NCU04429 – Phosphatidate cytidylyltransferase, mitochondrial in Neurospora crassa

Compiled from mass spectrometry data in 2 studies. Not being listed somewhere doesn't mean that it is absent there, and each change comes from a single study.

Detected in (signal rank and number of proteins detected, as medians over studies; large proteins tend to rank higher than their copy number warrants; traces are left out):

- mycelium | rank 1000 of 3600 (1 study)
- conidia | rank 1300 of 3600 (1 study)
- cultured cells | rank 2400 of 3600 (1 study)